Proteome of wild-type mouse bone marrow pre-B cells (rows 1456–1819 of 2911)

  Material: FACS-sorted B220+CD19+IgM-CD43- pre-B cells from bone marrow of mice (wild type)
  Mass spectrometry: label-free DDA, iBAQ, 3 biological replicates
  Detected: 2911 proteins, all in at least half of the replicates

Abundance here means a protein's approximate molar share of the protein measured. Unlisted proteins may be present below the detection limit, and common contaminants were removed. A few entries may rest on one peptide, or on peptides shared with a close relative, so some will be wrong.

| gene | description | amount (ppm) |
| --- | --- | --- |
| Smap2 | Stromal membrane-associated protein 2 | 63 |
| Ankfy1 | Rabankyrin-5 | 63 |
| Safb2 | Scaffold attachment factor B2 | 63 |
| Cpne3 | Copine-3 | 63 |
| Xrcc6 | X-ray repair cross-complementing protein 6 | 63 |
| Nampt | Nicotinamide phosphoribosyltransferase | 63 |
| Irf2bp2 | Interferon regulatory factor 2-binding protein 2 | 63 |
| Parvg | Gamma-parvin | 63 |
| Snf8 | Vacuolar-sorting protein SNF8 | 62 |
| Ash2l | Set1/Ash2 histone methyltransferase complex subunit ASH2 | 62 |
| Gar1 | H/ACA ribonucleoprotein complex subunit 1 | 62 |
| Adrm1 | Proteasomal ubiquitin receptor ADRM1 | 62 |
| Rbm12 | RNA-binding protein 12 | 61 |
| Supt6h | Transcription elongation factor SPT6 | 61 |
| Cwf19l1 | CWF19-like protein 1 | 61 |
| Myef2 | Myelin expression factor 2 | 61 |
| Ddx21 | Nucleolar RNA helicase 2 | 61 |
| Nup98 | Nuclear pore complex protein Nup98-Nup96 | 61 |
| Rsu1 | Ras suppressor protein 1 | 61 |
| Exosc6 | Exosome complex component MTR3 | 61 |
| Nup107 | Nuclear pore complex protein Nup107 | 61 |
| Ctsa | Lysosomal protective protein | 60 |
| Stk26 | Serine/threonine-protein kinase 26 | 60 |
| Ppp6r1 | Serine/threonine-protein phosphatase 6 regulatory subunit 1 | 60 |
| Adissp | Adipose-secreted signaling protein | 60 |
| Btk | Tyrosine-protein kinase BTK | 60 |
| Cdkn2aipnl | CDKN2AIP N-terminal-like protein | 60 |
| Lage3 | EKC/KEOPS complex subunit Lage3 | 60 |
| Memo1 | Protein MEMO1 | 60 |
| Lgals3 | Galectin-3 | 60 |
| Pik3ap1 | Phosphoinositide 3-kinase adapter protein 1 | 60 |
| Gpd2 | Glycerol-3-phosphate dehydrogenase, mitochondrial | 60 |
| Grhpr | Glyoxylate reductase/hydroxypyruvate reductase | 60 |
| Nckap1l | Nck-associated protein 1-like | 59 |
| Lztfl1 | Leucine zipper transcription factor-like protein 1 | 59 |
| Ndufv2 | NADH dehydrogenase [ubiquinone] flavoprotein 2, mitochondrial | 59 |
| Nat2 | Arylamine N-acetyltransferase 2 | 59 |
| Ipo9 | Importin-9 | 59 |
| Ppp2r1b | Serine/threonine-protein phosphatase 2A 65 kDa regulatory subunit A beta isoform | 59 |
| Rab10 | Ras-related protein Rab-10 | 59 |
| Snap23 | Synaptosomal-associated protein 23 | 59 |
| Eif4a2 | Eukaryotic initiation factor 4A-II | 59 |
| Scamp2 | Secretory carrier-associated membrane protein 2 | 59 |
| Rab5b | Ras-related protein Rab-5B | 59 |
| Ociad1 | OCIA domain-containing protein 1 | 59 |
| Dnajc2 | DnaJ homolog subfamily C member 2 | 58 |
| Mrps23 | Small ribosomal subunit protein mS23 | 58 |
| Rheb | GTP-binding protein Rheb | 58 |
| Exosc9 | Exosome complex component RRP45 | 58 |
| Ech1 | Delta(3,5)-Delta(2,4)-dienoyl-CoA isomerase, mitochondrial | 58 |
| Slc25a4 | ADP/ATP translocase 1 | 57 |
| Scamp3 | Secretory carrier-associated membrane protein 3 | 57 |
| Rfc3 | Replication factor C subunit 3 | 57 |
| Sec31a | Protein transport protein Sec31A | 57 |
| Fkbp15 | FK506-binding protein 15 | 57 |
| Slc3a2 | Amino acid transporter heavy chain SLC3A2 | 57 |
| Rnf20 | E3 ubiquitin-protein ligase BRE1A | 57 |
| Cep43 | Centrosomal protein 43 | 57 |
| Gps1 | COP9 signalosome complex subunit 1 | 56 |
| Gorasp2 | Golgi reassembly-stacking protein 2 | 56 |
| Psap | Prosaposin | 56 |
| Cdk9 | Cyclin-dependent kinase 9 | 55 |
| Stag2 | Cohesin subunit SA-2 | 55 |
| Dnajb6 | DnaJ homolog subfamily B member 6 | 55 |
| Blnk | B-cell linker protein | 55 |
| Ankrd13a | Ankyrin repeat domain-containing protein 13A | 55 |
| Usp4 | Ubiquitin carboxyl-terminal hydrolase 4 | 55 |
| Emc8 | ER membrane protein complex subunit 8 | 55 |
| Nck1 | SH2/SH3 adapter protein Nck1 | 55 |
| Strbp | Spermatid perinuclear RNA-binding protein | 55 |
| Sms | Spermine synthase | 55 |
| Dpp4 | Dipeptidyl peptidase 4 | 55 |
| Hsbp1 | Heat shock factor-binding protein 1 | 55 |
| Cast | Calpastatin | 55 |
| Acot7 | Cytosolic acyl coenzyme A thioester hydrolase | 54 |
| Htatsf1 | 17S U2 SnRNP complex component HTATSF1 | 54 |
| P01843 | Ig lambda-1 chain C region | 54 |
| Psmg1 | Proteasome assembly chaperone 1 | 54 |
| Zc3h4 | Zinc finger CCCH domain-containing protein 4 | 54 |
| Bank1 | B-cell scaffold protein with ankyrin repeats | 54 |
| Edc4 | Enhancer of mRNA-decapping protein 4 | 54 |
| Acss1 | Acetyl-coenzyme A synthetase 2-like, mitochondrial | 54 |
| Rps6ka3 | Ribosomal protein S6 kinase alpha-3 | 54 |
| Zpr1 | Zinc finger protein ZPR1 | 54 |
| Usf2 | Upstream stimulatory factor 2 | 54 |
| Nifk | MKI67 FHA domain-interacting nucleolar phosphoprotein | 54 |
| Osgep | tRNA N6-adenosine threonylcarbamoyltransferase | 54 |
| Erap1 | Endoplasmic reticulum aminopeptidase 1 | 53 |
| Gls | Glutaminase kidney isoform, mitochondrial | 53 |
| Rab35 | Ras-related protein Rab-35 | 53 |
| Steep1 | STING ER exit protein | 53 |
| Irf2 | Interferon regulatory factor 2 | 53 |
| Nubp1 | Cytosolic Fe-S cluster assembly factor NUBP1 | 53 |
| Ctcf | Transcriptional repressor CTCF | 53 |
| Scly | Selenocysteine lyase | 53 |
| Mical1 | [F-actin]-monooxygenase MICAL1 | 53 |
| Eif1b | Eukaryotic translation initiation factor 1b | 53 |
| Isyna1 | Inositol-3-phosphate synthase 1 | 53 |
| Dctpp1 | dCTP pyrophosphatase 1 | 53 |
| Asrgl1 | Isoaspartyl peptidase/L-asparaginase | 53 |
| Ddx3x/D1Pas1 | ATP-dependent RNA helicase DDX3X | 53 |
| Tnfaip8 | Tumor necrosis factor alpha-induced protein 8 | 53 |
| Kif5b | Kinesin-1 heavy chain | 53 |
| Fnta | Protein farnesyltransferase/geranylgeranyltransferase type-1 subunit alpha | 53 |
| Pik3r1 | Phosphatidylinositol 3-kinase regulatory subunit alpha | 52 |
| Gmeb1 | Glucocorticoid modulatory element-binding protein 1 | 52 |
| Trnt1 | CCA tRNA nucleotidyltransferase 1, mitochondrial | 52 |
| Lap3 | Cytosol aminopeptidase | 52 |
| Rabep2 | Rab GTPase-binding effector protein 2 | 52 |
| Trappc3 | Trafficking protein particle complex subunit 3 | 52 |
| Arfgap2 | ADP-ribosylation factor GTPase-activating protein 2 | 52 |
| Ddx42 | ATP-dependent RNA helicase DDX42 | 52 |
| Nudcd1 | NudC domain-containing protein 1 | 52 |
| Tprkb | EKC/KEOPS complex subunit Tprkb | 52 |
| Cd37 | Leukocyte antigen CD37 | 51 |
| Ndufb5 | NADH dehydrogenase [ubiquinone] 1 beta subcomplex subunit 5, mitochondrial | 51 |
| Lactb2 | Endoribonuclease LACTB2 | 51 |
| Timm8b | Mitochondrial import inner membrane translocase subunit Tim8 B | 51 |
| Naxd | ATP-dependent (S)-NAD(P)H-hydrate dehydratase | 51 |
| Rnf2 | E3 ubiquitin-protein ligase RING2 | 51 |
| P4ha3 | Prolyl 4-hydroxylase subunit alpha-3 | 51 |
| Ppp3cb | Serine/threonine-protein phosphatase 2B catalytic subunit beta isoform | 51 |
| Rel | Proto-oncogene c-Rel | 51 |
| Casp1 | Caspase-1 | 51 |
| Vps36 | Vacuolar protein-sorting-associated protein 36 | 51 |
| Letm1 | Mitochondrial proton/calcium exchanger protein | 51 |
| Pgrmc2 | Membrane-associated progesterone receptor component 2 | 51 |
| Tmx3 | Protein disulfide-isomerase TMX3 | 51 |
| Ipo7 | Importin-7 | 51 |
| Scfd1 | Sec1 family domain-containing protein 1 | 51 |
| Rcor1 | REST corepressor 1 | 50 |
| Polr2i | DNA-directed RNA polymerase II subunit RPB9 | 50 |
| Lrpprc | Leucine-rich PPR motif-containing protein, mitochondrial | 50 |
| Parn | Poly(A)-specific ribonuclease PARN | 50 |
| Acad9 | Complex I assembly factor ACAD9, mitochondrial | 50 |
| Rps13 | Small ribosomal subunit protein uS15 | 50 |
| Ube2g1 | Ubiquitin-conjugating enzyme E2 G1 | 50 |
| Cnot1 | CCR4-NOT transcription complex subunit 1 | 50 |
| Taf10 | Transcription initiation factor TFIID subunit 10 | 50 |
| Trim25 | E3 ubiquitin/ISG15 ligase TRIM25 | 50 |
| Xrcc5 | X-ray repair cross-complementing protein 5 | 50 |
| Surf4 | Surfeit locus protein 4 | 50 |
| Lsm12 | Protein LSM12 | 50 |
| Ndufb4 | NADH dehydrogenase [ubiquinone] 1 beta subcomplex subunit 4 | 50 |
| Stxbp2 | Syntaxin-binding protein 2 | 49 |
| Irgm1 | Immunity-related GTPase family M protein 1 | 49 |
| Cd48 | CD48 antigen | 49 |
| Dctn4 | Dynactin subunit 4 | 49 |
| Lman1 | Protein ERGIC-53 | 49 |
| Fgfr1op2 | FGFR1 oncogene partner 2 homolog | 49 |
| Q6PIU9 | Uncharacterized protein FLJ45252 homolog | 49 |
| Eif3j2 | Eukaryotic translation initiation factor 3 subunit J-B | 48 |
| Pola1 | DNA polymerase alpha catalytic subunit | 48 |
| Eps15l1 | Epidermal growth factor receptor substrate 15-like 1 | 48 |
| Leo1 | RNA polymerase-associated protein LEO1 | 48 |
| Denr | Density-regulated protein | 48 |
| Idh1 | Isocitrate dehydrogenase [NADP] cytoplasmic | 48 |
| Rcsd1 | CapZ-interacting protein | 48 |
| Nt5c3a | Cytosolic 5'-nucleotidase 3A | 48 |
| Phb2 | Prohibitin-2 | 48 |
| Kdm1a | Lysine-specific histone demethylase 1A | 48 |
| Ppp5c | Serine/threonine-protein phosphatase 5 | 48 |
| Vamp7 | Vesicle-associated membrane protein 7 | 48 |
| Pck2 | Phosphoenolpyruvate carboxykinase [GTP], mitochondrial | 48 |
| Mad1l1 | Mitotic spindle assembly checkpoint protein MAD1 | 48 |
| Dnm1l | Dynamin-1-like protein | 48 |
| Ppme1 | Protein phosphatase methylesterase 1 | 47 |
| Gsdmd | Gasdermin-D | 47 |
| Uba3 | NEDD8-activating enzyme E1 catalytic subunit | 47 |
| Prim2 | DNA primase large subunit | 47 |
| Zc3h15 | Zinc finger CCCH domain-containing protein 15 | 47 |
| Iws1 | Protein IWS1 homolog | 47 |
| Uba6 | Ubiquitin-like modifier-activating enzyme 6 | 46 |
| Faim | Fas apoptotic inhibitory molecule 1 | 46 |
| Alb | Albumin | 46 |
| Sumf1 | Formylglycine-generating enzyme | 46 |
| Riox2 | Ribosomal oxygenase 2 | 46 |
| Epb41 | Protein 4.1 | 46 |
| Gstt2 | Glutathione S-transferase theta-2 | 46 |
| Gcsh | Glycine cleavage system H protein, mitochondrial | 46 |
| Ctps2 | CTP synthase 2 | 45 |
| Neil1 | Endonuclease 8-like 1 | 45 |
| Ythdf1 | YTH domain-containing family protein 1 | 45 |
| Rnaseh2c | Ribonuclease H2 subunit C | 45 |
| Ppp2r5a | Serine/threonine-protein phosphatase 2A 56 kDa regulatory subunit alpha isoform | 45 |
| Bcl10 | B-cell lymphoma/leukemia 10 | 45 |
| Lrrc47 | Leucine-rich repeat-containing protein 47 | 45 |
| Fkbp8 | Peptidyl-prolyl cis-trans isomerase FKBP8 | 45 |
| Mrpl18 | Large ribosomal subunit protein uL18m | 45 |
| Tpp1 | Tripeptidyl-peptidase 1 | 45 |
| Ybx3 | Y-box-binding protein 3 | 45 |
| Appl1 | DCC-interacting protein 13-alpha | 45 |
| Pcnp | PEST proteolytic signal-containing nuclear protein | 45 |
| Idh3g | Isocitrate dehydrogenase [NAD] subunit gamma 1, mitochondrial | 45 |
| Brd4 | Bromodomain-containing protein 4 | 45 |
| Polr2g | DNA-directed RNA polymerase II subunit RPB7 | 44 |
| Nup88 | Nuclear pore complex protein Nup88 | 44 |
| Srp9 | Signal recognition particle 9 kDa protein | 44 |
| Cetn2 | Centrin-2 | 44 |
| Cul3 | Cullin-3 | 44 |
| Tap2 | Antigen peptide transporter 2 | 44 |
| Camk2d | Calcium/calmodulin-dependent protein kinase type II subunit delta | 44 |
| Sec23b | Protein transport protein Sec23B | 44 |
| Nploc4 | Nuclear protein localization protein 4 homolog | 44 |
| Sympk | Symplekin | 44 |
| Rrm2 | Ribonucleoside-diphosphate reductase subunit M2 | 44 |
| Dtymk | Thymidylate kinase | 44 |
| Eipr1 | EARP and GARP complex-interacting protein 1 | 44 |
| Map4 | Microtubule-associated protein 4 | 43 |
| Igkv12-41 | Immunoglobulin kappa chain variable 12-41 | 43 |
| Fasn | Fatty acid synthase | 43 |
| Ablim1 | Actin-binding LIM protein 1 | 43 |
| Cyfip2 | Cytoplasmic FMR1-interacting protein 2 | 43 |
| Hmga1 | High mobility group protein HMG-I/HMG-Y | 43 |
| Znf143 | Zinc finger protein 143 | 43 |
| Znf326 | DBIRD complex subunit ZNF326 | 42 |
| Pfn2 | Profilin-2 | 42 |
| Lypla2 | Acyl-protein thioesterase 2 | 42 |
| Pld4 | 5'-3' exonuclease PLD4 | 42 |
| Tradd | Tumor necrosis factor receptor type 1-associated DEATH domain protein | 42 |
| Cdk11b | Cyclin-dependent kinase 11B | 42 |
| Atp1b1 | Sodium/potassium-transporting ATPase subunit beta-1 | 42 |
| Cdkn2aip | CDKN2A-interacting protein | 42 |
| Fkbp5 | Peptidyl-prolyl cis-trans isomerase FKBP5 | 42 |
| Tomm34 | Mitochondrial import receptor subunit TOM34 | 42 |
| Get4 | Golgi to ER traffic protein 4 homolog | 42 |
| Fxr1 | RNA-binding protein FXR1 | 42 |
| Ppil2 | RING-type E3 ubiquitin-protein ligase PPIL2 | 42 |
| Rsl1d1 | Ribosomal L1 domain-containing protein 1 | 42 |
| Zmpste24 | CAAX prenyl protease 1 homolog | 41 |
| Gtpbp1 | GTP-binding protein 1 | 41 |
| Ssr3 | Translocon-associated protein subunit gamma | 41 |
| Meaf6 | Chromatin modification-related protein MEAF6 | 41 |
| Tomm70 | Mitochondrial import receptor subunit TOM70 | 41 |
| Atxn3 | Ataxin-3 | 41 |
| Sike1 | Suppressor of IKBKE 1 | 41 |
| Hdgfl2 | Hepatoma-derived growth factor-related protein 2 | 41 |
| Cdc16 | Cell division cycle protein 16 homolog | 41 |
| Supt4h1a/Supt4h1b | Transcription elongation factor SPT4-A | 41 |
| Dnttip2 | Deoxynucleotidyltransferase terminal-interacting protein 2 | 41 |
| Exosc5 | Exosome complex component RRP46 | 41 |
| Vcl | Vinculin | 41 |
| Pold2 | DNA polymerase delta subunit 2 | 41 |
| Bag6 | Large proline-rich protein BAG6 | 41 |
| Tmx1 | Thioredoxin-related transmembrane protein 1 | 41 |
| Yy1 | Transcriptional repressor protein YY1 | 41 |
| Gmppb | Mannose-1-phosphate guanylyltransferase catalytic subunit beta | 40 |
| Cul1 | Cullin-1 | 40 |
| Cdc40 | Pre-mRNA-processing factor 17 | 40 |
| Prpf6 | Pre-mRNA-processing factor 6 | 40 |
| Nsrp1 | Nuclear speckle splicing regulatory protein 1 | 40 |
| Nae1 | NEDD8-activating enzyme E1 regulatory subunit | 40 |
| Naa10 | N-alpha-acetyltransferase 10 | 40 |
| Dnpep | Aspartyl aminopeptidase | 40 |
| Spr | Sepiapterin reductase | 40 |
| Mettl3 | N(6)-adenosine-methyltransferase catalytic subunit METTL3 | 40 |
| Sdf2 | Stromal cell-derived factor 2 | 39 |
| Nup214 | Nuclear pore complex protein Nup214 | 39 |
| Abcf2 | ATP-binding cassette sub-family F member 2 | 39 |
| Bsg | Basigin | 39 |
| Ythdf2 | YTH domain-containing family protein 2 | 39 |
| Brd2 | Bromodomain-containing protein 2 | 39 |
| Nfkb1 | Nuclear factor NF-kappa-B p105 subunit | 39 |
| Rigi | Antiviral innate immune response receptor RIG-I | 39 |
| Zhx2 | Zinc fingers and homeoboxes protein 2 | 39 |
| Faf1 | FAS-associated factor 1 | 39 |
| Akr7a2 | Aflatoxin B1 aldehyde reductase member 2 | 39 |
| Ttll12 | Tubulin--tyrosine ligase-like protein 12 | 39 |
| Abi3 | ABI gene family member 3 | 39 |
| Tor1aip1 | Torsin-1A-interacting protein 1 | 39 |
| Hibch | 3-hydroxyisobutyryl-CoA hydrolase, mitochondrial | 39 |
| Ctps1 | CTP synthase 1 | 39 |
| Rnf40 | E3 ubiquitin-protein ligase BRE1B | 39 |
| Arpc1a | Actin-related protein 2/3 complex subunit 1A | 39 |
| Sbds | Ribosome maturation protein SBDS | 39 |
| Nudcd3 | NudC domain-containing protein 3 | 39 |
| Isca2 | Iron-sulfur cluster assembly 2 homolog, mitochondrial | 39 |
| Map4k1 | Mitogen-activated protein kinase kinase kinase kinase 1 | 38 |
| Pten | Phosphatidylinositol 3,4,5-trisphosphate 3-phosphatase and dual-specificity protein phosphatase PTEN | 38 |
| Wdr76 | WD repeat-containing protein 76 | 38 |
| Aldh16a1 | Aldehyde dehydrogenase family 16 member A1 | 38 |
| Wac | WW domain-containing adapter protein with coiled-coil | 38 |
| Papola | Poly(A) polymerase alpha | 38 |
| Bcap31 | B-cell receptor-associated protein 31 | 38 |
| Lypla1 | Acyl-protein thioesterase 1 | 38 |
| Cd22 | B-cell receptor CD22 | 38 |
| Cpsf4 | Cleavage and polyadenylation specificity factor subunit 4 | 38 |
| Atp6v1h | V-type proton ATPase subunit H | 38 |
| Yeats4 | YEATS domain-containing protein 4 | 38 |
| Gatd1 | Glutamine amidotransferase-like class 1 domain-containing protein 1 | 38 |
| Txnl4a | Thioredoxin-like protein 4A | 37 |
| Gga1 | ADP-ribosylation factor-binding protein GGA1 | 37 |
| Sephs2 | Selenide, water dikinase 2 | 37 |
| Git2 | ARF GTPase-activating protein GIT2 | 37 |
| Cnot8 | CCR4-NOT transcription complex subunit 8 | 37 |
| Pitrm1 | Presequence protease, mitochondrial | 37 |
| Ubr7 | Putative E3 ubiquitin-protein ligase UBR7 | 37 |
| Bcat2 | Branched-chain-amino-acid aminotransferase, mitochondrial | 37 |
| Bcl2l1 | Bcl-2-like protein 1 | 37 |
| Strn4 | Striatin-4 | 37 |
| Eed | Polycomb protein EED | 37 |
| Ctdp1 | RNA polymerase II subunit A C-terminal domain phosphatase | 37 |
| Etfdh | Electron transfer flavoprotein-ubiquinone oxidoreductase, mitochondrial | 37 |
| Ncf4 | Neutrophil cytosol factor 4 | 36 |
| Cul5 | Cullin-5 | 36 |
| Hdac8 | Histone deacetylase 8 | 36 |
| Nucb2 | Nucleobindin-2 | 36 |
| Ahcyl1 | S-adenosylhomocysteine hydrolase-like protein 1 | 36 |
| Arl6ip5 | PRA1 family protein 3 | 36 |
| Brd3 | Bromodomain-containing protein 3 | 36 |
| Mob4 | MOB-like protein phocein | 36 |
| Ndufa9 | NADH dehydrogenase [ubiquinone] 1 alpha subcomplex subunit 9, mitochondrial | 36 |
| Gtf2e1 | General transcription factor IIE subunit 1 | 36 |
| Pitpnb | Phosphatidylinositol transfer protein beta isoform | 36 |
| Nle1 | Notchless protein homolog 1 | 36 |
| Mapre2 | Microtubule-associated protein RP/EB family member 2 | 36 |
| Sin3a | Paired amphipathic helix protein Sin3a | 36 |
| Atp6v0d1 | V-type proton ATPase subunit d 1 | 35 |
| Itgb2 | Integrin beta-2 | 35 |
| Rbm5 | RNA-binding protein 5 | 35 |
| Usp15 | Ubiquitin carboxyl-terminal hydrolase 15 | 35 |
| Cc2d1b | Coiled-coil and C2 domain-containing protein 1B | 35 |
| Fam114a2 | Protein FAM114A2 | 35 |
| Pts | 6-pyruvoyl tetrahydrobiopterin synthase | 35 |
| Prpsap1 | Phosphoribosyl pyrophosphate synthase-associated protein 1 | 35 |
| Isy1 | Pre-mRNA-splicing factor ISY1 homolog | 35 |
| Zc3h14 | Zinc finger CCCH domain-containing protein 14 | 35 |
| Ptrh2 | Peptidyl-tRNA hydrolase 2, mitochondrial | 35 |
| Pmpca | Mitochondrial-processing peptidase subunit alpha | 35 |
| Sec23ip | SEC23-interacting protein | 35 |
| Vrk3 | Serine/threonine-protein kinase VRK3 | 35 |
| Pfkl | ATP-dependent 6-phosphofructokinase, liver type | 35 |
| Hmgn5 | High mobility group nucleosome-binding domain-containing protein 5 | 35 |
| Erlin2 | Erlin-2 | 35 |
| Fmr1 | Fragile X messenger ribonucleoprotein 1 | 35 |
| Carm1 | Histone-arginine methyltransferase CARM1 | 35 |
| Nup54 | Nuclear pore complex protein Nup54 | 34 |
| Armt1 | Damage-control phosphatase ARMT1 | 34 |
| Lman2 | Vesicular integral-membrane protein VIP36 | 34 |
| Osbpl1a | Oxysterol-binding protein-related protein 1 | 34 |
| Pnkp | Bifunctional polynucleotide phosphatase/kinase | 34 |
| Cyth1 | Cytohesin-1 | 34 |
| Lrch4 | Leucine-rich repeat and calponin homology domain-containing protein 4 | 34 |
| Morc3 | MORC family CW-type zinc finger protein 3 | 34 |
| Tes | Testin | 34 |
| Cd2ap | CD2-associated protein | 34 |
| Anxa2 | Annexin A2 | 34 |
| Rrs1 | Ribosome biogenesis regulatory protein homolog | 34 |
| Eci2 | Enoyl-CoA delta isomerase 2 | 34 |
| Thoc6 | THO complex subunit 6 homolog | 34 |
| Ctsd | Cathepsin D | 34 |
| Iffo1 | Non-homologous end joining factor IFFO1 | 33 |
| Ndufs7 | NADH dehydrogenase [ubiquinone] iron-sulfur protein 7, mitochondrial | 33 |
| Picalm | Phosphatidylinositol-binding clathrin assembly protein | 33 |
| Fgd3 | FYVE, RhoGEF and PH domain-containing protein 3 | 33 |
| Kpna2 | Importin subunit alpha-1 | 33 |
| Gsto1 | Glutathione S-transferase omega-1 | 33 |
| Hsd17b4 | Peroxisomal multifunctional enzyme type 2 | 33 |
| Nt5c3b | 7-methylguanosine phosphate-specific 5'-nucleotidase | 33 |
| Capn2 | Calpain-2 catalytic subunit | 33 |
| Akap8l | A-kinase anchor protein 8-like | 33 |
| Naa15 | N-alpha-acetyltransferase 15, NatA auxiliary subunit | 33 |
| RtcA | RNA 3'-terminal phosphate cyclase | 33 |
| Pbrm1 | Protein polybromo-1 | 32 |